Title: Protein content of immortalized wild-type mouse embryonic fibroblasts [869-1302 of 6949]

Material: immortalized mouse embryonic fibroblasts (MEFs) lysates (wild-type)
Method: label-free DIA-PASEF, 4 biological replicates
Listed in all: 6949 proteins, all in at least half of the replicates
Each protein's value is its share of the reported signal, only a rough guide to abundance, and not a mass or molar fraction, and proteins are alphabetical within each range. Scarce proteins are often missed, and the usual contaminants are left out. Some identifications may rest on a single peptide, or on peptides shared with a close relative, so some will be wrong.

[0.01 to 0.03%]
ATP-binding cassette sub-family F member 1 (Abcf1) [Q6P542]
Acetyl-CoA carboxylase 1 (Acaca) [Q5SWU9]
Short-chain specific acyl-CoA dehydrogenase, mitochondrial (Acads) [Q07417]
Acetyl-CoA acetyltransferase, cytosolic (Acat2) [Q8CAY6]
Alcohol dehydrogenase class-3 (Adh5) [P28474]
Adenosine kinase (Adk) [P55264]
Adenylosuccinate lyase (Adsl) [P54822]
Activator of 90 kDa heat shock protein ATPase homolog 1 (Ahsa1) [Q8BK64]
Allograft inflammatory factor 1-like (Aif1l) [Q9EQX4]
Apoptosis-inducing factor 1, mitochondrial (Aifm1) [Q9Z0X1]
Adenylate kinase isoenzyme 1 (Ak1) [Q9R0Y5]
Aldose reductase-related protein 2 (Akr1b8) [P45377]
4-trimethylaminobutyraldehyde dehydrogenase (Aldh9a1) [Q9JLJ2]
Rabankyrin-5 (Ankfy1) [Q810B6]
AP-1 complex subunit beta-1 (Ap1b1) [O35643]
AP-1 complex subunit gamma-1 (Ap1g1) [P22892]
AP-3 complex subunit beta-1 (Ap3b1) [Q9Z1T1]
ADP-ribosylation factor 6 (Arf6) [P62331]
ADP-ribosylation factor GTPase-activating protein 2 (Arfgap2) [Q99K28]
Rho GTPase-activating protein 1 (Arhgap1) [Q5FWK3]
Rho guanine nucleotide exchange factor 17 (Arhgef17) [Q80U35]
Rho guanine nucleotide exchange factor 2 (Arhgef2) [Q60875]
ADP-ribosylation factor-like protein 2 (Arl2) [Q9D0J4]
PRA1 family protein 3 (Arl6ip5) [Q8R5J9]
ADP-ribosylation factor-like protein 8A (Arl8a) [Q8VEH3]
Actin-related protein 2/3 complex subunit 3 (Arpc3) [Q9JM76]
Arpin (Arpin) [Q9D0A3]
cAMP-regulated phosphoprotein 19 (Arpp19) [P56212]
Atlastin-3 (Atl3) [Q91YH5]
Sodium/potassium-transporting ATPase subunit beta-1 (Atp1b1) [P14094]
ATP synthase F(1) complex subunit epsilon, mitochondrial (Atp5f1e) [P56382]
ATP synthase F(0) complex subunit g, mitochondrial (Atp5mg) [Q9CPQ8]
V-type proton ATPase subunit B, brain isoform (Atp6v1b2) [P62814]
Ataxin-7-like protein 3B (Atxn7l3b) [Q3UD01]
BAG family molecular chaperone regulator 3 (Bag3) [Q9JLV1]
Bromodomain adjacent to zinc finger domain protein 2A (Baz2a) [Q91YE5]
B-cell receptor-associated protein 31 (Bcap31) [Q61335]
Dual E2 ubiquitin-conjugating enzyme/E3 ubiquitin-protein ligase BIRC6 (Birc6) [O88738]
Flavin reductase (NADPH) (Blvrb) [Q923D2]
Basigin (Bsg) [P18572]
Transcription factor BTF3 homolog 4 (BTF3L4) [Q2KIY7]
Voltage-dependent calcium channel subunit alpha-2/delta-1 (Cacna2d1) [O08532]
Calcium-regulated heat stable protein 1 (Carhsp1) [Q9CR86]
Calpastatin (Cast) [P51125]
Catalase (Cat) [P24270]
Core-binding factor subunit beta (Cbfb) [Q08024]
Chromobox protein homolog 3 (Cbx3) [P23198]
Cell division cycle and apoptosis regulator protein 1 (Ccar1) [Q8CH18]
Coiled-coil domain-containing protein 124 (Ccdc124) [Q9D8X2]
Dual specificity protein phosphatase CDC14A (Cdc14a) [Q6GQT0]
Hsp90 co-chaperone Cdc37 (Cdc37) [Q61081]
CDP-diacylglycerol--inositol 3-phosphatidyltransferase (Cdipt) [Q8VDP6]
Cyclin-dependent kinase 4 (Cdk4) [P30285]
Cysteine dioxygenase type 1 (Cdo1) [P60334]
CUGBP Elav-like family member 1 (Celf1) [P28659]
Cofilin-2 (Cfl2) [P45591]
MICOS complex subunit Mic19 (Chchd3) [Q9CRB9]
Charged multivesicular body protein 4b (Chmp4b) [Q9D8B3]
Creatine kinase B-type (Ckb) [Q04447]
CLIP-associating protein 2 (Clasp2) [Q8BRT1]
Chloride intracellular channel protein 4 (Clic4) [Q9QYB1]
Polyribonucleotide 5'-hydroxyl-kinase Clp1 (CLP1) [A2VE01]
UMP-CMP kinase (Cmpk1) [Q9DBP5]
CCR4-NOT transcription complex subunit 9 (CNOT9) [A7MB47]
Cordon-bleu protein-like 1 (Cobll1) [Q3UMF0]
Collagen alpha-1(XXV) chain (Col25a1) [Q99MQ5]
Collagen alpha-1(III) chain (Col3a1) [P08121]
Collagen alpha-1(IV) chain (Col4a1) [P02463]
Catechol O-methyltransferase (Comt) [O88587]
COP9 signalosome complex subunit 2 (Cops2) [P61202]
COP9 signalosome complex subunit 5 (Cops5) [O35864]
COP9 signalosome complex subunit 6 (Cops6) [O88545]
COP9 signalosome complex subunit 7a (Cops7a) [Q9CZ04]
Ubiquinone biosynthesis monooxygenase COQ6, mitochondrial (Coq6) [Q8R1S0]
Coronin-1B (Coro1b) [Q9WUM3]
Cytochrome c oxidase subunit 6B1 (Cox6b1) [P56391]
Copine-1 (Cpne1) [Q8C166]
Oxygen-dependent coproporphyrinogen-III oxidase, mitochondrial (Cpox) [P36552]
Adapter molecule crk (Crk) [Q64010]
Casein kinase II subunit alpha (CSNK2A1) [P68399]
Cleavage stimulation factor subunit 2 (Cstf2) [Q8BIQ5]
Catenin delta-1 (Ctnnd1) [P30999]
Cullin-1 (Cul1) [Q9WTX6]
Cullin-4A (Cul4a) [Q3TCH7]
Protein CutA (Cuta) [Q9CQ89]
Spliceosome-associated protein CWC15 homolog (CWC15) [Q2KJD3]
Cytochrome c1, heme protein, mitochondrial (Cyc1) [Q9D0M3]
CYFIP-related Rac1 interactor B (CYRIB) [Q2KJI3]
Disabled homolog 2 (Dab2) [P98078]
DDB1- and CUL4-associated factor 8 (Dcaf8) [Q8N7N5]
Dephospho-CoA kinase domain-containing protein (Dcakd) [Q8BHC4]
Dynactin subunit 1 (Dctn1) [O08788]
Dynactin subunit 3 (Dctn3) [Q9Z0Y1]
ATP-dependent RNA helicase DDX1 (Ddx1) [Q91VR5]
ATP-dependent RNA helicase DDX39A (Ddx39a) [Q8VDW0]
Spliceosome RNA helicase Ddx39b (Ddx39b) [Q9Z1N5]
Probable ATP-dependent RNA helicase DDX41 (Ddx41) [Q91VN6]
Probable ATP-dependent RNA helicase DDX6 (Ddx6) [P54823]
2,4-dienoyl-CoA reductase [(3E)-enoyl-CoA-producing], mitochondrial (Decr1) [Q9CQ62]
Dihydrofolate reductase (Dhfr) [P00375]
Dehydrogenase/reductase SDR family member 1 (Dhrs1) [Q99L04]
Dihydrolipoyl dehydrogenase, mitochondrial (Dld) [O08749]
DnaJ homolog subfamily A member 1 (Dnaja1) [P63037]
Dynamin-1-like protein (Dnm1l) [Q8K1M6]
Dynamin-2 (Dnm2) [P39054]
Dedicator of cytokinesis protein 11 (Dock11) [A2AF47]
Dipeptidyl peptidase 3 (Dpp3) [Q99KK7]
Developmentally-regulated GTP-binding protein 2 (Drg2) [Q9QXB9]
D-aminoacyl-tRNA deacylase 2 (Dtd2) [Q8BHA3]
Dynein light chain 2, cytoplasmic (DYNLL2) [Q3MHR3]
Enoyl-CoA hydratase, mitochondrial (Echs1) [Q8BH95]
Enhancer of mRNA-decapping protein 4 (Edc4) [Q3UJB9]
Eukaryotic translation initiation factor 2 subunit 2 (Eif2s2) [Q99L45]
Eukaryotic translation initiation factor 3 subunit J-A (Eif3j1) [Q3UGC7]
Eukaryotic translation initiation factor 4E (Eif4e) [P63073]
Eukaryotic translation initiation factor 4 gamma 2 (Eif4g2) [Q62448]
Eukaryotic translation initiation factor 5 (Eif5) [P59325]
ELAV-like protein 1 (Elavl1) [P70372]
ER membrane protein complex subunit 3 (Emc3) [Q99KI3]
Transcription and mRNA export factor ENY2 (ENY2) [Q3ZBJ0]
Band 4.1-like protein 3 (Epb41l3) [Q9WV92]
Ezrin (Ezr) [P26040]
FAS-associated death domain protein (Fadd) [Q61160]
Acyl-CoA 6-desaturase (Fads2) [Q9Z0R9]
FAS-associated factor 2 (Faf2) [Q3TDN2]
Protein FAM98B (Fam98b) [Q80VD1]
Fatty acyl-CoA reductase 1 (Far1) [Q922J9]
Phenylalanine--tRNA ligase alpha subunit (Farsa) [Q8C0C7]
Four and a half LIM domains protein 2 (Fhl2) [O70433]
Peptidyl-prolyl cis-trans isomerase FKBP10 (Fkbp10) [Q61576]
Peptidyl-prolyl cis-trans isomerase FKBP5 (Fkbp5) [Q64378]
Peptidyl-prolyl cis-trans isomerase FKBP9 (Fkbp9) [Q9Z247]
Protein flightless-1 homolog (Flii) [Q9JJ28]
Fibronectin (Fn1) [P11276]
Ferritin light chain 1 (Ftl1) [P29391]
RNA-binding protein FXR1 (Fxr1) [Q61584]
RNA-binding protein FXR2 (Fxr2) [Q9WVR4]
Galactokinase (Galk1) [Q9R0N0]
Trifunctional purine biosynthetic protein adenosine-3 (Gart) [Q64737]
Lysosomal acid glucosylceramidase (Gba1) [P17439]
Gem-associated protein 5 (Gemin5) [Q8BX17]
ATPase GET3 (Get3) [O54984]
Golgi to ER traffic protein 4 homolog (Get4) [Q9D1H7]
Glutamine--fructose-6-phosphate aminotransferase [isomerizing] 1 (Gfpt1) [P47856]
Golgi apparatus protein 1 (Glg1) [Q61543]
Glutaredoxin-3 (Glrx3) [Q9CQM9]
GDP-mannose 4,6 dehydratase (Gmds) [Q8K0C9]
GMP reductase 2 (Gmpr2) [Q99L27]
Guanine nucleotide-binding protein G(i) subunit alpha-3 (Gnai3) [Q9DC51]
Guanine nucleotide-binding protein-like 1 (Gnl1) [P36916]
Golgi reassembly-stacking protein 2 (Gorasp2) [Q99JX3]
Glycerol-3-phosphate dehydrogenase, mitochondrial (Gpd2) [Q64521]
Phospholipid hydroperoxide glutathione peroxidase GPX4 (Gpx4) [O70325]
Probable glutathione peroxidase 8 (Gpx8) [Q9D7B7]
Growth factor receptor-bound protein 2 (Grb2) [Q60631]
Glyoxylate reductase/hydroxypyruvate reductase (Grhpr) [Q91Z53]
GrpE protein homolog 1, mitochondrial (Grpel1) [Q99LP6]
Gasdermin-D (Gsdmd) [Q9D8T2]
Glutathione S-transferase Mu 1 (Gstm1) [P10649]
General transcription factor II-I (Gtf2i) [Q9ESZ8]
Histone H1.0 (H1-0) [P10922]
GDH/6PGL endoplasmic bifunctional protein (H6pd) [Q8CFX1]
Histone acetyltransferase type B catalytic subunit (Hat1) [Q8BY71]
HBS1-like protein (Hbs1l) [Q69ZS7]
Host cell factor 1 (Hcfc1) [Q61191]
Hepatocyte growth factor-regulated tyrosine kinase substrate (Hgs) [Q99LI8]
3-hydroxyisobutyrate dehydrogenase, mitochondrial (Hibadh) [Q99L13]
Hexokinase-1 (Hk1) [P17710]
Signal peptide peptidase (Hm13) [Q9D8V0]
Heterogeneous nuclear ribonucleoprotein A3 (Hnrnpa3) [Q8BG05]
Heat shock 70 kDa protein 4L (Hspa4l) [P48722]
Heat shock protein beta-8 (Hspb8) [Q9JK92]
Insulin-degrading enzyme (Ide) [Q9JHR7]
Interferon-activable protein 211 (Ifi211) [P0DOV1]
Insulin-like growth factor 2 mRNA-binding protein 1 (Igf2bp1) [O88477]
Inhibitor of nuclear factor kappa-B kinase-interacting protein (Ikbip) [Q9DBZ1]
Interleukin enhancer-binding factor 3 (Ilf3) [Q9Z1X4]
MICOS complex subunit Mic60 (Immt) [Q8CAQ8]
Importin-5 (Ipo5) [Q8BKC5]
Importin-7 (Ipo7) [Q9EPL8]
Importin-9 (Ipo9) [Q91YE6]
Ubiquitin-like protein ISG15 (Isg15) [Q64339]
Integrin alpha-3 (Itga3) [Q62470]
Integrin alpha-5 (Itga5) [P11688]
Integrin alpha-V (Itgav) [P43406]
Kinesin-like protein KIF2A (Kif2a) [P28740]
Kinesin-like protein KIFC3 (Kifc3) [O35231]
Kinesin light chain 2 (Klc2) [O88448]
Kelch-like protein 28 (Klhl28) [Q9CR40]
Kinetochore-associated protein 1 (Kntc1) [Q8C3Y4]
Importin subunit alpha-1 (Kpna2) [P52293]
Kinectin (Ktn1) [Q61595]
Endoribonuclease LACTB2 (Lactb2) [Q99KR3]
Laminin subunit beta-1 (Lamb1) [P02469]
Delta(14)-sterol reductase LBR (Lbr) [Q3U9G9]
Galectin-3-binding protein (Lgals3bp) [Q07797]
Protein ERGIC-53 (Lman1) [Q9D0F3]
Lipase maturation factor 2 (Lmf2) [Q8C3X8]
Leucyl-cystinyl aminopeptidase (Lnpep) [Q8C129]
Endoplasmic reticulum junction formation protein lunapark (Lnpk) [Q7TQ95]
Leucine-rich PPR motif-containing protein, mitochondrial (Lrpprc) [Q6PB66]
U6 snRNA-associated Sm-like protein LSm6 (Lsm6) [P62313]
U6 snRNA-associated Sm-like protein LSm7 (Lsm7) [Q9CQQ8]
Leukotriene A-4 hydrolase (Lta4h) [P24527]
Putative RNA-binding protein Luc7-like 2 (Luc7l2) [Q7TNC4]
Cation-dependent mannose-6-phosphate receptor (M6pr) [P24668]
Microtubule-actin cross-linking factor 1, isoforms 1/2/3/4 (Macf1) [Q9QXZ0]
Protein mago nashi homolog (Magoh/Magohb) [P61327]
Microtubule-associated protein 1B (Map1b) [P14873]
Microtubule-associated protein 1S (Map1s) [Q8C052]
Microtubule-associated protein 6 (Map6) [Q7TSJ2]
Mitogen-activated protein kinase 3 (Mapk3) [Q63844]
Microtubule-associated serine/threonine-protein kinase 2 (Mast2) [Q60592]
Methionine adenosyltransferase 2 subunit beta (Mat2b) [Q99LB6]
Muscleblind-like protein 1 (Mbnl1) [Q9JKP5]
NADP-dependent malic enzyme (Me1) [P06801]
Protein MEMO1 (Memo1) [Q91VH6]
MICOS complex subunit MIC13 (Micos13) [Q8R404]
Midnolin (Midn) [Q3TPJ7]
Mixed lineage kinase domain-like protein (Mlkl) [Q9D2Y4]
Matrix metalloproteinase-14 (Mmp14) [P53690]
Protein MON2 homolog (Mon2) [Q80TL7]
Myocardin-related transcription factor B (Mrtfb) [P59759]
DNA mismatch repair protein Msh2 (Msh2) [P43247]
Methionine-R-sulfoxide reductase B3, mitochondrial (Msrb3) [Q8BU85]
Metallothionein-1 (Mt1) [P02802]
Metallothionein-2 (Mt2) [P02798]
Metastasis-associated protein MTA2 (Mta2) [Q9R190]
ATP synthase F(0) complex subunit 8 (Mtatp8) [P03930]
Mitochondrial carrier homolog 2 (Mtch2) [Q791V5]
Monofunctional C1-tetrahydrofolate synthase, mitochondrial (Mthfd1l) [Q3V3R1]
Phosphatidylinositol-3,5-bisphosphate 3-phosphatase MTMR6 (Mtmr6) [Q8VE11]
Myelin expression factor 2 (Myef2) [Q8C854]
Myosin light chain kinase 2, skeletal/cardiac muscle (MYLK2) [A4IFM7]
MLV-related proviral Env polyprotein (N/A) [P10404]
N-alpha-acetyltransferase 10 (Naa10) [Q9QY36]
N-alpha-acetyltransferase 15, NatA auxiliary subunit (Naa15) [Q80UM3]
Condensin complex subunit 1 (Ncapd2) [Q8K2Z4]
Condensin complex subunit 2 (Ncaph) [Q8C156]
BOS complex subunit NCLN (Ncln) [Q8VCM8]
Nicastrin (Ncstn) [P57716]
NADH dehydrogenase [ubiquinone] 1 alpha subcomplex subunit 8 (Ndufa8) [Q9DCJ5]
NADH dehydrogenase [ubiquinone] 1 beta subcomplex subunit 11, mitochondrial (Ndufb11) [O09111]
LIM zinc-binding domain-containing Nebulette (Nebl) [Q9DC07]
Neurofibromin (Nf1) [Q04690]
Glycylpeptide N-tetradecanoyltransferase 1 (Nmt1) [O70310]
NAD(P)H dehydrogenase [quinone] 1 (Nqo1) [Q64669]
Nardilysin (Nrdc) [Q8BHG1]
NSFL1 cofactor p47 (Nsfl1c) [Q9CZ44]
Nucleobindin-1 (Nucb1) [Q02819]
NudC domain-containing protein 1 (Nudcd1) [Q6PIP5]
Cleavage and polyadenylation specificity factor subunit 5 (NUDT21) [Q3ZCA2]
ADP-ribose pyrophosphatase, mitochondrial (Nudt9) [Q8BVU5]
Nuclear pore complex protein Nup155 (Nup155) [Q99P88]
OCIA domain-containing protein 1 (Ociad1) [Q9CRD0]
2-oxoglutarate dehydrogenase complex component E1 (Ogdh) [Q60597]
Oxysterol-binding protein 1 (Osbp) [Q3B7Z2]
tRNA N6-adenosine threonylcarbamoyltransferase (Osgep) [Q8BWU5]
Serine/threonine-protein kinase OSR1 (Oxsr1) [Q6P9R2]
Polyadenylate-binding protein-interacting protein 1 (Paip1) [Q8VE62]
Serine/threonine-protein kinase PAK 2 (Pak2) [Q8CIN4]
Palladin (Palld) [Q9ET54]
Protein mono-ADP-ribosyltransferase PARP3 (Parp3) [Q3ULW8]
Protein PBDC1 (Pbdc1) [Q9D0B6]
Pre-B-cell leukemia transcription factor-interacting protein 1 (Pbxip1) [Q3TVI8]
PEST proteolytic signal-containing nuclear protein (Pcnp) [Q6P8I4]
Programmed cell death protein 10 (Pdcd10) [Q8VE70]
Programmed cell death protein 5 (Pdcd5) [P56812]
Pyridoxal-dependent decarboxylase domain-containing protein 1 (Pdxdc1) [Q99K01]
Astrocytic phosphoprotein PEA-15 (Pea15) [Q62048]
Phosphoribosylformylglycinamidine synthase (Pfas) [Q5SUR0]
Prefoldin subunit 6 (Pfdn6) [Q03958]
Geranylgeranyl transferase type-1 subunit beta (Pggt1b) [Q8BUY9]
Membrane-associated progesterone receptor component 1 (Pgrmc1) [O55022]
GPI-anchor transamidase component PIGS (Pigs) [Q6PD26]
Phosphatidylinositol transfer protein alpha isoform (Pitpna) [P53810]
Phospholipase A-2-activating protein (Plaa) [P27612]
Putative phospholipase B-like 2 (Plbd2) [Q3TCN2]
1-phosphatidylinositol 4,5-bisphosphate phosphodiesterase beta-3 (Plcb3) [P51432]
Procollagen-lysine,2-oxoglutarate 5-dioxygenase 2 (Plod2) [Q9R0B9]
Pyridoxal phosphate homeostasis protein (Plpbp) [Q9Z2Y8]
Plexin-B2 (Plxnb2) [B2RXS4]
Phosphomannomutase 2 (Pmm2) [Q9Z2M7]
Mitochondrial-processing peptidase subunit beta (Pmpcb) [Q9CXT8]
Peptidyl-prolyl cis-trans isomerase C (Ppic) [P30412]
Peptidyl-prolyl cis-trans isomerase D (Ppid) [Q9CR16]
Serine/threonine-protein phosphatase PP1-beta catalytic subunit (Ppp1cb) [P62141]
E3 ubiquitin-protein ligase PPP1R11 (Ppp1r11) [Q8K1L5]
Protein phosphatase inhibitor 2 (Ppp1r2) [Q9DCL8]
Protein phosphatase 1 regulatory subunit 7 (Ppp1r7) [Q3UM45]
Serine/threonine-protein phosphatase 2A catalytic subunit alpha isoform (Ppp2ca) [P63330]
Serine/threonine-protein phosphatase 2A 56 kDa regulatory subunit gamma isoform (Ppp2r5c) [Q60996]
Protein phosphatase 3 catalytic subunit alpha (Ppp3ca) [P63328]
Thioredoxin-dependent peroxide reductase, mitochondrial (Prdx3) [P20108]
Peroxiredoxin-6 (Prdx6) [O08709]
cAMP-dependent protein kinase type I-alpha regulatory subunit (Prkar1a) [Q9DBC7]
Protein arginine N-methyltransferase 5 (Prmt5) [Q8CIG8]
Ribose-phosphate pyrophosphokinase 1 (PRPS1) [Q2HJ58]
Proteasome subunit beta type-7 (Psmb7) [P70195]
26S proteasome non-ATPase regulatory subunit 1 (Psmd1) [Q3TXS7]
26S proteasome non-ATPase regulatory subunit 4 (Psmd4) [O35226]
26S proteasome non-ATPase regulatory subunit 8 (Psmd8) [Q9CX56]
Proteasome activator complex subunit 3 (Psme3) [P61290]
Phosphoserine phosphatase (Psph) [Q99LS3]
Focal adhesion kinase 1 (Ptk2) [P34152]
Serine/threonine-protein phosphatase 2A activator (Ptpa) [P58389]
Pituitary tumor-transforming gene 1 protein-interacting protein (Pttg1ip) [Q8R143]
Transcriptional regulator protein Pur-beta (Purb) [O35295]
Paxillin (Pxn) [Q8VI36]
Pyrroline-5-carboxylate reductase 3 (Pycr3) [Q9DCC4]
Glycogen phosphorylase, brain form (Pygb) [Q8CI94]
Glutamine--tRNA ligase (Qars1) [Q8BML9]
Ras-related protein Rab-14 (Rab14) [Q91V41]
Ras-related protein Rab-1B (Rab1b) [Q9D1G1]
UV excision repair protein RAD23 homolog A (Rad23a) [P54726]
Rap1 GTPase-GDP dissociation stimulator 1 (Rap1gds1) [E9Q912]
Ras and EF-hand domain-containing protein homolog (Rasef) [Q5RI75]
RNA binding protein fox-1 homolog 2 (Rbfox2) [Q8BP71]
RNA-binding motif, single-stranded-interacting protein 2 (Rbms2) [Q8VC70]
Reticulocalbin-1 (Rcn1) [Q05186]
Meiotic recombination protein REC8 homolog (Rec8) [Q8C5S7]
Protein RER1 (RER1) [A5PJ65]
Rho family-interacting cell polarization regulator 1 (Ripor1) [Q68FE6]
E3 ubiquitin-protein ligase RNF213 (Rnf213) [E9Q555]
Ribosomal protein eL22-like 1 (Rpl22l1) [Q9D7S7]
Small ribosomal subunit protein uS19 (Rps15) [P62843]
Ribosomal protein S6 kinase alpha-3 (Rps6ka3) [P18654]
Ras-related protein R-Ras (Rras) [P10833]
Ribonucleoside-diphosphate reductase large subunit (Rrm1) [P07742]
Reticulon-3 (Rtn3) [Q9ES97]
Rotatin (Rttn) [Q8R4Y8]
RUN and FYVE domain-containing protein 1 (Rufy1) [Q8BIJ7]
Runt-related transcription factor 2 (Runx2) [Q08775]
Sorting and assembly machinery component 50 homolog (Samm50) [Q8BGH2]
SAP domain-containing ribonucleoprotein (Sarnp) [Q9D1J3]
Ribosome maturation protein SBDS (Sbds) [P70122]
Retinoid-inducible serine carboxypeptidase (Scpep1) [Q920A5]
Protein scribble homolog (Scrib) [Q80U72]
Secernin-1 (Scrn1) [Q9CZC8]
Splicing regulator SDE2 (Sde2) [Q8K1J5]
Signal peptidase complex catalytic subunit SEC11A (SEC11A) [P67810]
Protein transport protein Sec23A (Sec23a) [Q01405]
Protein transport protein Sec23B (Sec23b) [Q9D662]
SEC23-interacting protein (Sec23ip) [Q6NZC7]
Protein transport protein Sec61 subunit alpha isoform 1 (Sec61a1) [P61620]
Protein transport protein Sec61 subunit alpha isoform 2 (SEC61A2) [Q2KHX4]
Translocation protein SEC62 (Sec62) [Q8BU14]
Selenide, water dikinase 1 (Sephs1) [Q8BH69]
Plasminogen activator inhibitor 2, macrophage (Serpinb2) [P12388]
Splicing factor 1 (Sf1) [Q64213]
Splicing factor 3B subunit 2 (Sf3b2) [Q3UJB0]
Sideroflexin-1 (Sfxn1) [Q99JR1]
Sideroflexin-3 (Sfxn3) [Q91V61]
SH3 domain-containing kinase-binding protein 1 (Sh3kbp1) [Q8R550]
Serine hydroxymethyltransferase, cytosolic (Shmt1) [P50431]
Electrogenic aspartate/glutamate antiporter SLC25A12, mitochondrial (Slc25a12) [Q8BH59]
Solute carrier family 2, facilitated glucose transporter member 1 (Slc2a1) [P17809]
Large neutral amino acids transporter small subunit 1 (Slc7a5) [Q9Z127]
Structural maintenance of chromosomes flexible hinge domain-containing protein 1 (Smchd1) [Q6P5D8]
Spermine synthase (Sms) [P97355]
Small nuclear ribonucleoprotein Sm D2 (Snrpd2) [P62317]
Small nuclear ribonucleoprotein E (SNRPE) [A4FUI2]
Sorting nexin-1 (Snx1) [Q9WV80]
Sorting nexin-12 (Snx12) [O70493]
Sorting nexin-2 (Snx2) [Q9CWK8]
Sorting nexin-4 (Snx4) [Q91YJ2]
Sorting nexin-6 (Snx6) [Q6P8X1]
Sorting nexin-7 (Snx7) [Q9CY18]
Sorting nexin-9 (Snx9) [Q91VH2]
Sorbin and SH3 domain-containing protein 1 (Sorbs1) [Q62417]
SPARC (Sparc) [P07214]
Sepiapterin reductase (Spr) [Q64105]
Signal recognition particle subunit SRP68 (Srp68) [Q8BMA6]
Signal recognition particle receptor subunit alpha (Srpra) [Q9DBG7]
Signal recognition particle receptor subunit beta (Srprb) [P47758]
Serine/arginine-rich splicing factor 5 (Srsf5) [O35326]
Serine/arginine-rich splicing factor 7 (SRSF7) [Q3T106]
Signal transducer and activator of transcription 1 (Stat1) [P42225]
Metalloreductase STEAP2 (Steap2) [Q8BWB6]
E3 ubiquitin-protein ligase CHIP (Stub1) [Q9WUD1]
Syntaxin-7 (Stx7) [O70439]
Succinate--CoA ligase [GDP-forming] subunit beta, mitochondrial (Suclg2) [Q9Z2I8]
Small ubiquitin-related modifier 1 (Sumo1) [P63166]
Surfeit locus protein 4 (SURF4) [A7YY49]
Switch-associated protein 70 (Swap70) [Q6A028]
TBC1 domain family member 15 (Tbc1d15) [Q9CXF4]
Tubulin-specific chaperone D (Tbcd) [Q8BYA0]
Transcription elongation factor A protein 1 (Tcea1) [P10711]
Thimet oligopeptidase (Thop1) [Q8C1A5]
Nucleolysin TIAR (Tial1) [P70318]
Mitochondrial import inner membrane translocase subunit Tim13 (Timm13) [P62075]
Mitochondrial import inner membrane translocase subunit TIM50 (Timm50) [Q9D880]
Mitochondrial import inner membrane translocase subunit Tim8 B (Timm8b) [P62077]
Transmembrane 9 superfamily member 2 (Tm9sf2) [P58021]
Transmembrane protease serine 13 (Tmprss13) [Q5U405]
Protein disulfide-isomerase TMX3 (Tmx3) [Q8BXZ1]
182 kDa tankyrase-1-binding protein (Tnks1bp1) [P58871]
Tensin-3 (Tns3) [Q5SSZ5]
Mitochondrial import receptor subunit TOM34 (Tomm34) [Q9CYG7]
Translocating chain-associated membrane protein 1 (Tram1) [Q91V04]
Heat shock protein 75 kDa, mitochondrial (Trap1) [Q9CQN1]
Trafficking protein particle complex subunit 10 (Trappc10) [Q3TLI0]
Trafficking protein particle complex subunit 3 (Trappc3) [O55013]
TSC22 domain family protein 1 (Tsc22d1) [P62500]
Translin (Tsn) [Q62348]
Tubulin alpha-1C chain (Tuba1c) [P68373]
Tubulin beta-4A chain (TUBB4A) [Q3ZBU7]
Golgi apparatus membrane protein TVP23 homolog B (TVP23B) [Q29S14]
NEDD8-activating enzyme E1 catalytic subunit (Uba3) [Q8C878]
Ubiquitin-conjugating enzyme E2 variant 1 (Ube2v1) [Q9CZY3]
Ubiquitin domain-containing protein UBFD1 (Ubfd1) [Q78JW9]
Ubiquitin-like protein 4A (Ubl4a) [P21126]
UBX domain-containing protein 1 (Ubxn1) [Q922Y1]
Ubiquitin carboxyl-terminal hydrolase isozyme L3 (Uchl3) [Q9JKB1]
Ubiquitin-fold modifier 1 (Ufm1) [P61961]
UTP--glucose-1-phosphate uridylyltransferase (Ugp2) [Q91ZJ5]
Uridine 5'-monophosphate synthase (Umps) [P13439]
Regulator of nonsense transcripts 1 (Upf1) [Q9EPU0]
Cytochrome b-c1 complex subunit 9 (Uqcr10) [Q8R1I1]
Cytochrome b-c1 complex subunit 6, mitochondrial (Uqcrh) [P99028]
General vesicular transport factor p115 (Uso1) [Q9Z1Z0]
Ubiquitin carboxyl-terminal hydrolase 14 (Usp14) [Q9JMA1]
Ubiquitin carboxyl-terminal hydrolase 7 (Usp7) [Q6A4J8]
Vesicle-associated membrane protein 8 (Vamp8) [O70404]
Vasodilator-stimulated phosphoprotein (Vasp) [P70460]
Intermembrane lipid transfer protein VPS13A (Vps13a) [Q5H8C4]
Vacuolar protein-sorting-associated protein 25 (Vps25) [Q9CQ80]
Vacuolar protein sorting-associated protein 26A (Vps26a) [P40336]
Vacuolar protein sorting-associated protein VTA1 homolog (Vta1) [Q9CR26]
Tryptophan--tRNA ligase, cytoplasmic (Wars1) [P32921]
WASH complex subunit 4 (Washc4) [Q3UMB9]
Protein wntless homolog (Wls) [Q6DID7]
Xanthine dehydrogenase/oxidase (Xdh) [Q00519]
Synaptobrevin homolog YKT6 (Ykt6) [Q9CQW1]